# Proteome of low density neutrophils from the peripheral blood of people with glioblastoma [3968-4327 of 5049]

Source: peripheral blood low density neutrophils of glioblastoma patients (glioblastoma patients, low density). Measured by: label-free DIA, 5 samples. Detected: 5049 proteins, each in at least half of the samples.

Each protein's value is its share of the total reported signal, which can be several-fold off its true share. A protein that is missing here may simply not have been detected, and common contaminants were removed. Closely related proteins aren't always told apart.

• PCID2 (PCI domain-containing protein 2)  3.7 ppm
• SURF1 (Surfeit locus protein 1)  3.7 ppm
• NKIRAS2 (NF-kappa-B inhibitor-interacting Ras-like protein 2)  3.7 ppm
• ERLEC1 (Endoplasmic reticulum lectin 1)  3.7 ppm
• AMBP (Protein AMBP)  3.7 ppm
• ORC3 (Origin recognition complex subunit 3)  3.7 ppm
• CSF3R (Granulocyte colony-stimulating factor receptor)  3.7 ppm
• STEAP3 (Metalloreductase STEAP3)  3.7 ppm
• CPD (Carboxypeptidase D)  3.7 ppm
• SSH1 (Protein phosphatase Slingshot homolog 1)  3.7 ppm
• LILRB3 (Leukocyte immunoglobulin-like receptor subfamily B member 3)  3.7 ppm
• AKAP10 (A-kinase anchor protein 10, mitochondrial)  3.7 ppm
• ELP2 (Elongator complex protein 2)  3.7 ppm
• SNX9 (Sorting nexin-9)  3.7 ppm
• ANAPC4 (Anaphase-promoting complex subunit 4)  3.7 ppm
• ZFAND2B (AN1-type zinc finger protein 2B)  3.7 ppm
• WDR47 (WD repeat-containing protein 47)  3.7 ppm
• NBR1 (Next to BRCA1 gene 1 protein)  3.7 ppm
• KATNB1 (Katanin p80 WD40 repeat-containing subunit B1)  3.7 ppm
• CARD9 (Caspase recruitment domain-containing protein 9)  3.7 ppm
• SCFD2 (Sec1 family domain-containing protein 2)  3.7 ppm
• USF1 (Upstream stimulatory factor 1)  3.7 ppm
• INTS5 (Integrator complex subunit 5)  3.6 ppm
• PIAS1 (E3 SUMO-protein ligase PIAS1)  3.6 ppm
• ECE1 (Endothelin-converting enzyme 1)  3.6 ppm
• COPS7A (COP9 signalosome complex subunit 7a)  3.6 ppm
• GOLT1B (Vesicle transport protein GOT1B)  3.6 ppm
• GPR89A/GPR89B (Golgi pH regulator A)  3.6 ppm
• PHF3 (PHD finger protein 3)  3.6 ppm
• NSMCE3 (Non-structural maintenance of chromosomes element 3 homolog)  3.6 ppm
• C3AR1 (C3a anaphylatoxin chemotactic receptor)  3.6 ppm
• MMUT (Methylmalonyl-CoA mutase, mitochondrial)  3.6 ppm
• TMEM38A (Trimeric intracellular cation channel type A)  3.6 ppm
• LMBRD1 (Lysosomal cobalamin transport escort protein LMBD1)  3.6 ppm
• SLC4A1AP (Kanadaptin)  3.6 ppm
• GIGYF2 (GRB10-interacting GYF protein 2)  3.6 ppm
• OSTC (Oligosaccharyltransferase complex subunit OSTC)  3.6 ppm
• ORMDL3 (ORM1-like protein 3)  3.6 ppm
• FOXK1 (Forkhead box protein K1)  3.6 ppm
• FXR2 (RNA-binding protein FXR2)  3.5 ppm
• INPP5B (Type II inositol 1,4,5-trisphosphate 5-phosphatase)  3.5 ppm
• FAHD1 (Oxaloacetate tautomerase FAHD1, mitochondrial)  3.5 ppm
• IRF2BPL (Probable E3 ubiquitin-protein ligase IRF2BPL)  3.5 ppm
• RASSF3 (Ras association domain-containing protein 3)  3.5 ppm
• SF3B4 (Splicing factor 3B subunit 4)  3.5 ppm
• CLN5 (Bis(monoacylglycero)phosphate synthase CLN5)  3.5 ppm
• KBTBD6 (Kelch repeat and BTB domain-containing protein 6)  3.5 ppm
• CES1P1 (Putative inactive carboxylesterase 4)  3.5 ppm, found in 4 of 5
• FLI1 (Friend leukemia integration 1 transcription factor)  3.5 ppm
• POLE3 (DNA polymerase epsilon subunit 3)  3.5 ppm
• AFG2A (ATPase family gene 2 protein homolog A)  3.5 ppm
• QRICH1 (Transcriptional regulator QRICH1)  3.5 ppm
• LIN7A (Protein lin-7 homolog A)  3.5 ppm
• CENPA (Histone H3-like centromeric protein A)  3.5 ppm
• HDAC7 (Histone deacetylase 7)  3.5 ppm
• CWC15 (Spliceosome-associated protein CWC15 homolog)  3.5 ppm
• INTS11 (Integrator complex subunit 11)  3.5 ppm
• UBAP1 (Ubiquitin-associated protein 1)  3.4 ppm
• CHD1 (Chromodomain-helicase-DNA-binding protein 1)  3.4 ppm
• CRAT (Carnitine O-acetyltransferase)  3.4 ppm
• MICALL1 (MICAL-like protein 1)  3.4 ppm
• INO80 (Chromatin-remodeling ATPase INO80)  3.4 ppm
• LEO1 (RNA polymerase-associated protein LEO1)  3.4 ppm
• HSD17B8 ((3R)-3-hydroxyacyl-CoA dehydrogenase)  3.4 ppm
• LIMD2 (LIM domain-containing protein 2)  3.4 ppm
• FOXRED1 (FAD-dependent oxidoreductase domain-containing protein 1)  3.4 ppm
• CCDC124 (Coiled-coil domain-containing protein 124)  3.4 ppm
• FCHO2 (F-BAR domain only protein 2)  3.4 ppm
• CLPP (ATP-dependent Clp protease proteolytic subunit, mitochondrial)  3.4 ppm
• RCHY1 (RING finger and CHY zinc finger domain-containing protein 1)  3.4 ppm
• RRAS (Ras-related protein R-Ras)  3.4 ppm
• SHFL (Shiftless antiviral inhibitor of ribosomal frameshifting protein)  3.4 ppm
• HSP90AA4P (Putative heat shock protein HSP 90-alpha A4)  3.4 ppm
• DHX8 (ATP-dependent RNA helicase DHX8)  3.4 ppm
• SYF2 (Pre-mRNA-splicing factor SYF2)  3.4 ppm
• SARS2 (Serine--tRNA ligase, mitochondrial)  3.4 ppm
• MAVS (Mitochondrial antiviral-signaling protein)  3.4 ppm
• PRUNE1 (Exopolyphosphatase PRUNE1)  3.4 ppm
• BACH1 (Transcription regulator protein BACH1)  3.4 ppm
• TMPPE (Transmembrane protein with metallophosphoesterase domain)  3.4 ppm
• SLC35B2 (Adenosine 3'-phospho 5'-phosphosulfate transporter 1)  3.4 ppm
• DNAJB12 (DnaJ homolog subfamily B member 12)  3.4 ppm
• ADAM9 (Disintegrin and metalloproteinase domain-containing protein 9)  3.4 ppm
• TMEM106B (Transmembrane protein 106B)  3.3 ppm, found in 4 of 5
• NSUN5 (28S rRNA (cytosine-C(5))-methyltransferase)  3.3 ppm
• ZFTRAF1 (Zinc finger TRAF-type-containing protein 1)  3.3 ppm
• SEC11C (Signal peptidase complex catalytic subunit SEC11C)  3.3 ppm
• FAS (Tumor necrosis factor receptor superfamily member 6)  3.3 ppm
• TPD52 (Tumor protein D52)  3.3 ppm
• MVD (Diphosphomevalonate decarboxylase)  3.3 ppm
• FAM136A (Protein FAM136A)  3.3 ppm
• COG6 (Conserved oligomeric Golgi complex subunit 6)  3.3 ppm
• DNAJC1 (DnaJ homolog subfamily C member 1)  3.3 ppm
• MAP3K8 (Mitogen-activated protein kinase kinase kinase 8)  3.3 ppm
• AP4S1 (AP-4 complex subunit sigma-1)  3.3 ppm
• STX8 (Syntaxin-8)  3.3 ppm
• ANAPC1 (Anaphase-promoting complex subunit 1)  3.3 ppm
• BCAT1 (Branched-chain-amino-acid aminotransferase, cytosolic)  3.3 ppm
• MSL3 (MSL complex subunit 3)  3.3 ppm
• ELAC2 (Zinc phosphodiesterase ELAC protein 2)  3.3 ppm
• ITGA2B (Integrin alpha-IIb)  3.3 ppm, found in 3 of 5
• NOP10 (H/ACA ribonucleoprotein complex subunit 3)  3.3 ppm
• RNF126 (E3 ubiquitin-protein ligase RNF126)  3.3 ppm
• UBE2L6 (Ubiquitin/ISG15-conjugating enzyme E2 L6)  3.3 ppm
• PARG (Poly(ADP-ribose) glycohydrolase)  3.3 ppm
• RCE1 (CAAX prenyl protease 2)  3.3 ppm
• MRPL39 (Large ribosomal subunit protein mL39)  3.3 ppm
• CHLSN (Protein cholesin)  3.3 ppm
• CELF1 (CUGBP Elav-like family member 1)  3.2 ppm
• TRAF3 (TNF receptor-associated factor 3)  3.2 ppm
• DOK2 (Docking protein 2)  3.2 ppm
• MGAT2 (Alpha-1,6-mannosyl-glycoprotein 2-beta-N-acetylglucosaminyltransferase)  3.2 ppm
• RHOB (Rho-related GTP-binding protein RhoB)  3.2 ppm
• C1GALT1C1 (C1GALT1-specific chaperone 1)  3.2 ppm
• GTF3C4 (General transcription factor 3C polypeptide 4)  3.2 ppm
• BRMS1 (Breast cancer metastasis-suppressor 1)  3.2 ppm
• ERGIC2 (Endoplasmic reticulum-Golgi intermediate compartment protein 2)  3.2 ppm
• ARHGAP24 (Rho GTPase-activating protein 24)  3.2 ppm
• DNAJB14 (DnaJ homolog subfamily B member 14)  3.2 ppm
• MAN2A1 (Alpha-mannosidase 2)  3.2 ppm
• STUB1 (E3 ubiquitin-protein ligase CHIP)  3.2 ppm
• ATG2B (Autophagy-related protein 2 homolog B)  3.2 ppm
• NR2C2AP (Nuclear receptor 2C2-associated protein)  3.2 ppm
• COPS8 (COP9 signalosome complex subunit 8)  3.2 ppm, found in 4 of 5
• DYNLL2 (Dynein light chain 2, cytoplasmic)  3.2 ppm
• CHMP2B (Charged multivesicular body protein 2b)  3.2 ppm
• ABCD1 (ATP-binding cassette sub-family D member 1)  3.2 ppm
• EMC4 (ER membrane protein complex subunit 4)  3.1 ppm
• NDUFA12 (NADH dehydrogenase [ubiquinone] 1 alpha subcomplex subunit 12)  3.1 ppm
• SIRPB2 (Signal-regulatory protein beta-2)  3.1 ppm
• KEAP1 (Kelch-like ECH-associated protein 1)  3.1 ppm
• FGGY (FGGY carbohydrate kinase domain-containing protein)  3.1 ppm
• DEPDC5 (GATOR1 complex protein DEPDC5)  3.1 ppm
• PHF6 (PHD finger protein 6)  3.1 ppm
• TIMM17B (Mitochondrial import inner membrane translocase subunit Tim17-B)  3.1 ppm
• ADCY7 (Adenylate cyclase type 7)  3.1 ppm
• MBD4 (Methyl-CpG-binding domain protein 4)  3.1 ppm
• EXOSC1 (Exosome complex component CSL4)  3.1 ppm
• RHBDF2 (Inactive rhomboid protein 2)  3.1 ppm
• SRSF11 (Serine/arginine-rich splicing factor 11)  3.1 ppm
• THOC5 (THO complex subunit 5)  3.1 ppm
• INTS8 (Integrator complex subunit 8)  3.1 ppm
• NMD3 (60S ribosomal export protein NMD3)  3.1 ppm
• XPC (DNA repair protein complementing XP-C cells)  3.1 ppm
• TADA2B (Transcriptional adapter 2-beta)  3.1 ppm
• PRKCH (Protein kinase C eta type)  3 ppm
• KMT2D (Histone-lysine N-methyltransferase 2D)  3 ppm
• APOD (Apolipoprotein D)  3 ppm
• MNAT1 (CDK-activating kinase assembly factor MAT1)  3 ppm
• RINL (Ras and Rab interactor-like protein)  3 ppm
• SOAT1 (Sterol O-acyltransferase 1)  3 ppm
• RFX2 (DNA-binding protein RFX2)  3 ppm
• SLC11A1 (Natural resistance-associated macrophage protein 1)  3 ppm
• MRRF (Ribosome-recycling factor, mitochondrial)  3 ppm
• RPS6KB2 (Ribosomal protein S6 kinase beta-2)  3 ppm
• TFEB (Transcription factor EB)  3 ppm
• CYTH2 (Cytohesin-2)  3 ppm
• PMPCA (Mitochondrial-processing peptidase subunit alpha)  3 ppm
• RPRD1A (Regulation of nuclear pre-mRNA domain-containing protein 1A)  3 ppm
• TTC39C (Tetratricopeptide repeat protein 39C)  3 ppm
• PXMP2 (Peroxisomal membrane protein 2)  3 ppm
• ABHD11 (sn-1-specific diacylglycerol lipase ABHD11)  3 ppm, found in 4 of 5
• COG3 (Conserved oligomeric Golgi complex subunit 3)  3 ppm
• SIGLEC7 (Sialic acid-binding Ig-like lectin 7)  3 ppm
• ATG12 (Ubiquitin-like protein ATG12)  3 ppm
• PEX16 (Peroxisomal membrane protein PEX16)  3 ppm
• TMEM222 (Transmembrane protein 222)  3 ppm, found in 4 of 5
• UIMC1 (BRCA1-A complex subunit RAP80)  3 ppm
• CEACAM21 (Cell adhesion molecule CEACAM21)  3 ppm
• CSTF2 (Cleavage stimulation factor subunit 2)  3 ppm
• CTDSP1 (Carboxy-terminal domain RNA polymerase II polypeptide A small phosphatase 1)  2.9 ppm
• FBXO3 (F-box only protein 3)  2.9 ppm
• LPP (Lipoma-preferred partner)  2.9 ppm
• REXO2 (Oligoribonuclease, mitochondrial)  2.9 ppm
• PKN2 (Serine/threonine-protein kinase N2)  2.9 ppm
• ASF1A (Histone chaperone ASF1A)  2.9 ppm
• DGAT2 (Diacylglycerol O-acyltransferase 2)  2.9 ppm
• DR1 (Protein Dr1)  2.9 ppm
• IKBIP (Inhibitor of nuclear factor kappa-B kinase-interacting protein)  2.9 ppm
• COQ8A (Atypical kinase COQ8A, mitochondrial)  2.9 ppm
• TAF6 (Transcription initiation factor TFIID subunit 6)  2.9 ppm
• PILRA (Paired immunoglobulin-like type 2 receptor alpha)  2.9 ppm
• LAMTOR5 (Ragulator complex protein LAMTOR5)  2.9 ppm
• DENND1C (DENN domain-containing protein 1C)  2.9 ppm
• MAP2K7 (Dual specificity mitogen-activated protein kinase kinase 7)  2.9 ppm
• MRPL12 (Large ribosomal subunit protein bL12m)  2.9 ppm
• LGALS9 (Galectin-9)  2.9 ppm
• AP4M1 (AP-4 complex subunit mu-1)  2.9 ppm
• NAIP (Baculoviral IAP repeat-containing protein 1)  2.9 ppm, found in 4 of 5
• RBMXL1 (RNA binding motif protein, X-linked-like-1)  2.9 ppm
• IDS (Iduronate 2-sulfatase)  2.9 ppm
• CLEC2B (C-type lectin domain family 2 member B)  2.9 ppm
• PWWP4 (Putative PWWP domain-containing DNA repair factor 4)  2.9 ppm
• RBM5 (RNA-binding protein 5)  2.9 ppm
• KDM4B (Lysine-specific demethylase 4B)  2.8 ppm
• CFLAR (CASP8 and FADD-like apoptosis regulator)  2.8 ppm
• M6PR (Cation-dependent mannose-6-phosphate receptor)  2.8 ppm
• CERS5 (Ceramide synthase 5)  2.8 ppm
• NCAPD2 (Condensin complex subunit 1)  2.8 ppm
• KLHL22 (Kelch-like protein 22)  2.8 ppm
• ARID1B (AT-rich interactive domain-containing protein 1B)  2.8 ppm
• BAG4 (BAG family molecular chaperone regulator 4)  2.8 ppm
• ZC3H14 (Zinc finger CCCH domain-containing protein 14)  2.8 ppm
• ZNF706 (Zinc finger protein 706)  2.8 ppm
• RABGAP1L (Rab GTPase-activating protein 1-like)  2.8 ppm
• CCDC186 (Coiled-coil domain-containing protein 186)  2.8 ppm
• TPRG1L (Tumor protein p63-regulated gene 1-like protein)  2.8 ppm
• CXXC1 (CXXC-type zinc finger protein 1)  2.8 ppm
• SIGMAR1 (Sigma non-opioid intracellular receptor 1)  2.8 ppm
• GFOD1 (Glucose-fructose oxidoreductase domain-containing protein 1)  2.8 ppm
• GOSR1 (Golgi SNAP receptor complex member 1)  2.8 ppm
• TMF1 (TATA element modulatory factor)  2.8 ppm
• ELF1 (ETS-related transcription factor Elf-1)  2.8 ppm, found in 4 of 5
• RNASE6 (Ribonuclease K6)  2.8 ppm
• UNC119 (Protein unc-119 homolog A)  2.8 ppm
• ITPA (Inosine triphosphate pyrophosphatase)  2.8 ppm
• WDTC1 (WD and tetratricopeptide repeats protein 1)  2.8 ppm
• TEC (Tyrosine-protein kinase Tec)  2.8 ppm
• TMUB2 (Transmembrane and ubiquitin-like domain-containing protein 2)  2.7 ppm
• MSRB2 (Methionine-R-sulfoxide reductase B2, mitochondrial)  2.7 ppm
• AP4B1 (AP-4 complex subunit beta-1)  2.7 ppm
• MCEE (Methylmalonyl-CoA epimerase, mitochondrial)  2.7 ppm
• AUH (Methylglutaconyl-CoA hydratase, mitochondrial)  2.7 ppm
• FYTTD1 (UAP56-interacting factor)  2.7 ppm, found in 4 of 5
• IL6R (Interleukin-6 receptor subunit alpha)  2.7 ppm
• ZDHHC3 (Palmitoyltransferase ZDHHC3)  2.7 ppm
• RNGTT (mRNA-capping enzyme)  2.7 ppm
• RPAP3 (RNA polymerase II-associated protein 3)  2.7 ppm
• CRK (Adapter molecule crk)  2.7 ppm
• SAT2 (Thialysine N-epsilon-acetyltransferase)  2.7 ppm
• NFIC (Nuclear factor 1 C-type)  2.7 ppm
• FUNDC2 (FUN14 domain-containing protein 2)  2.7 ppm
• GAB2 (GRB2-associated-binding protein 2)  2.7 ppm
• FIP1L1 (Pre-mRNA 3'-end-processing factor FIP1)  2.7 ppm
• ODR4 (Protein odr-4 homolog)  2.7 ppm
• DNAJB2 (DnaJ homolog subfamily B member 2)  2.7 ppm
• DCTN5 (Dynactin subunit 5)  2.7 ppm
• C2CD2L (Phospholipid transfer protein C2CD2L)  2.7 ppm
• GPR141 (Probable G-protein coupled receptor 141)  2.7 ppm
• ITGB6 (Integrin beta-6)  2.7 ppm
• TINF2 (TERF1-interacting nuclear factor 2)  2.7 ppm
• IFI30 (Gamma-interferon-inducible lysosomal thiol reductase)  2.7 ppm
• RUNX1 (Runt-related transcription factor 1)  2.7 ppm
• SMYD5 (Protein-lysine N-trimethyltransferase SMYD5)  2.7 ppm
• AP5S1 (AP-5 complex subunit sigma-1)  2.7 ppm
• RABEP2 (Rab GTPase-binding effector protein 2)  2.7 ppm
• INTS9 (Integrator complex subunit 9)  2.7 ppm
• COG1 (Conserved oligomeric Golgi complex subunit 1)  2.7 ppm
• XYLB (Xylulose kinase)  2.7 ppm, found in 4 of 5
• ABHD13 (Protein ABHD13)  2.7 ppm
• HACD2 (Very-long-chain (3R)-3-hydroxyacyl-CoA dehydratase 2)  2.6 ppm
• CISD1 (CDGSH iron-sulfur domain-containing protein 1)  2.6 ppm
• RALGPS2 (Ras-specific guanine nucleotide-releasing factor RalGPS2)  2.6 ppm
• NCOA2 (Nuclear receptor coactivator 2)  2.6 ppm
• MEPCE (7SK snRNA methylphosphate capping enzyme)  2.6 ppm
• WBP4 (WW domain-binding protein 4)  2.6 ppm
• TK2 (Thymidine kinase 2, mitochondrial)  2.6 ppm
• NCBP2 (Nuclear cap-binding protein subunit 2)  2.6 ppm
• UBTD2 (Ubiquitin domain-containing protein 2)  2.6 ppm
• MAPKAP1 (Target of rapamycin complex 2 subunit MAPKAP1)  2.6 ppm
• ARAP2 (Arf-GAP with Rho-GAP domain, ANK repeat and PH domain-containing protein 2)  2.6 ppm
• RWDD1 (RWD domain-containing protein 1)  2.6 ppm
• MTCH1 (Mitochondrial carrier homolog 1)  2.6 ppm
• MT-CO3 (Cytochrome c oxidase subunit 3)  2.6 ppm
• LYSMD2 (LysM and putative peptidoglycan-binding domain-containing protein 2)  2.6 ppm
• AGPAT3 (1-acyl-sn-glycerol-3-phosphate acyltransferase gamma)  2.6 ppm
• RRP9 (U3 small nucleolar RNA-interacting protein 2)  2.6 ppm
• LDAH (Lipid droplet-associated hydrolase)  2.6 ppm
• MT-ND4 (NADH-ubiquinone oxidoreductase chain 4)  2.6 ppm
• PTRHD1 (Putative peptidyl-tRNA hydrolase PTRHD1)  2.6 ppm
• CHURC1 (Protein Churchill)  2.6 ppm
• AHSG (Alpha-2-HS-glycoprotein)  2.6 ppm
• YEATS4 (YEATS domain-containing protein 4)  2.6 ppm
• MALT1 (Mucosa-associated lymphoid tissue lymphoma translocation protein 1)  2.6 ppm
• AKAP8 (A-kinase anchor protein 8)  2.6 ppm
• IGFBP7 (Insulin-like growth factor-binding protein 7)  2.6 ppm
• ALG6 (Dolichyl pyrophosphate Man9GlcNAc2 alpha-1,3-glucosyltransferase)  2.6 ppm
• TIMM9 (Mitochondrial import inner membrane translocase subunit Tim9)  2.6 ppm
• HTRA3 (Serine protease HTRA3)  2.6 ppm
• KNG1 (Kininogen-1)  2.6 ppm
• KDM5A (Lysine-specific demethylase 5A)  2.6 ppm
• FAM50A (Protein FAM50A)  2.5 ppm
• RIMOC1 (RAB7A-interacting MON1-CCZ1 complex subunit 1)  2.5 ppm
• CMTM6 (CKLF-like MARVEL transmembrane domain-containing protein 6)  2.5 ppm
• STX17 (Syntaxin-17)  2.5 ppm
• CPEB4 (Cytoplasmic polyadenylation element-binding protein 4)  2.5 ppm
• WASHC2A (WASH complex subunit 2A)  2.5 ppm
• MTX2 (Metaxin-2)  2.5 ppm
• ACTR3B (Actin-related protein 3B)  2.5 ppm
• CERK (Ceramide kinase)  2.5 ppm
• CLN6 (Ceroid-lipofuscinosis neuronal protein 6)  2.5 ppm
• GABPB1 (GA-binding protein subunit beta-1)  2.5 ppm
• STX18 (Syntaxin-18)  2.5 ppm
• GOLM2 (Protein GOLM2)  2.5 ppm, found in 4 of 5
• ARHGAP35 (Rho GTPase-activating protein 35)  2.5 ppm
• MED14 (Mediator of RNA polymerase II transcription subunit 14)  2.5 ppm
• HSPA6 (Heat shock 70 kDa protein 6)  2.5 ppm
• GALNT10 (Polypeptide N-acetylgalactosaminyltransferase 10)  2.5 ppm
• ZBTB7B (Zinc finger and BTB domain-containing protein 7B)  2.5 ppm
• HSPBP1 (Hsp70-binding protein 1)  2.5 ppm
• PHF20L1 (PHD finger protein 20-like protein 1)  2.5 ppm
• TOP2A (DNA topoisomerase 2-alpha)  2.5 ppm
• LRMDA (Leucine-rich melanocyte differentiation-associated protein)  2.5 ppm
• CNTNAP3 (Contactin-associated protein-like 3)  2.5 ppm
• IPO8 (Importin-8)  2.5 ppm
• COQ10B (Coenzyme Q-binding protein COQ10 homolog B, mitochondrial)  2.5 ppm
• SMG9 (Nonsense-mediated mRNA decay factor SMG9)  2.5 ppm
• USP10 (Ubiquitin carboxyl-terminal hydrolase 10)  2.5 ppm
• UBN1 (Ubinuclein-1)  2.5 ppm
• PDCL3 (Phosducin-like protein 3)  2.4 ppm
• MRPL21 (Large ribosomal subunit protein bL21m)  2.4 ppm
• UFSP2 (Ufm1-specific protease 2)  2.4 ppm
• COG7 (Conserved oligomeric Golgi complex subunit 7)  2.4 ppm
• SPATA13 (Spermatogenesis-associated protein 13)  2.4 ppm
• C11orf98 (Uncharacterized protein C11orf98)  2.4 ppm
• CNPY4 (Protein canopy homolog 4)  2.4 ppm
• E2F3 (Transcription factor E2F3)  2.4 ppm
• ERI3 (ERI1 exoribonuclease 3)  2.4 ppm
• ARMC1 (Armadillo repeat-containing protein 1)  2.4 ppm
• PARP16 (Protein mono-ADP-ribosyltransferase PARP16)  2.4 ppm
• ANKMY2 (Ankyrin repeat and MYND domain-containing protein 2)  2.4 ppm
• SLC35D1 (Nucleotide sugar transporter SLC35D1)  2.4 ppm
• SLAIN2 (SLAIN motif-containing protein 2)  2.4 ppm
• RBM42 (RNA-binding protein 42)  2.4 ppm
• GATAD1 (GATA zinc finger domain-containing protein 1)  2.4 ppm
• ACTR5 (Actin-related protein 5)  2.4 ppm
• TEP1 (Telomerase protein component 1)  2.4 ppm
• RNF41 (E3 ubiquitin-protein ligase NRDP1)  2.4 ppm
• SMARCC1 (SWI/SNF complex subunit SMARCC1)  2.4 ppm
• SNX20 (Sorting nexin-20)  2.4 ppm
• SAP30BP (SAP30-binding protein)  2.4 ppm
• MEAK7 (MTOR-associated protein MEAK7)  2.4 ppm
• TIMM50 (Mitochondrial import inner membrane translocase subunit TIM50)  2.4 ppm
• EXOSC3 (Exosome complex component RRP40)  2.4 ppm
• GOLGA5 (Golgin subfamily A member 5)  2.4 ppm
• RABAC1 (Prenylated Rab acceptor protein 1)  2.4 ppm
• GTPBP2 (GTP-binding protein 2)  2.4 ppm
• MBLAC2 (Acyl-coenzyme A thioesterase MBLAC2)  2.4 ppm
• CXCL12 (Stromal cell-derived factor 1)  2.4 ppm
• NEDD1 (Protein NEDD1)  2.3 ppm
• GNA15 (Guanine nucleotide-binding protein subunit alpha-15)  2.3 ppm
• GNPNAT1 (Glucosamine 6-phosphate N-acetyltransferase)  2.3 ppm
• LYAR (Cell growth-regulating nucleolar protein)  2.3 ppm
• ARSD (Arylsulfatase D)  2.3 ppm
• FOXO3 (Forkhead box protein O3)  2.3 ppm
• PTAR1 (Protein prenyltransferase alpha subunit repeat-containing protein 1)  2.3 ppm
• EXOSC4 (Exosome complex component RRP41)  2.3 ppm
• THG1L (Probable tRNA(His) guanylyltransferase)  2.3 ppm
• GAPT (Protein GAPT)  2.3 ppm
• SIGLEC10 (Sialic acid-binding Ig-like lectin 10)  2.3 ppm
• TMED1 (Transmembrane emp24 domain-containing protein 1)  2.3 ppm
• ORC4 (Origin recognition complex subunit 4)  2.3 ppm
• ATP8B3 (Phospholipid-transporting ATPase IK)  2.3 ppm, found in 4 of 5
• CCDC69 (Coiled-coil domain-containing protein 69)  2.3 ppm
• GTF3C5 (General transcription factor 3C polypeptide 5)  2.3 ppm
• AP5B1 (AP-5 complex subunit beta-1)  2.3 ppm
• FLYWCH2 (FLYWCH family member 2)  2.3 ppm
• ZDHHC2 (Palmitoyltransferase ZDHHC2)  2.3 ppm
• ACSF2 (Medium-chain acyl-CoA ligase ACSF2, mitochondrial)  2.3 ppm
• ZSWIM8 (Zinc finger SWIM domain-containing protein 8)  2.3 ppm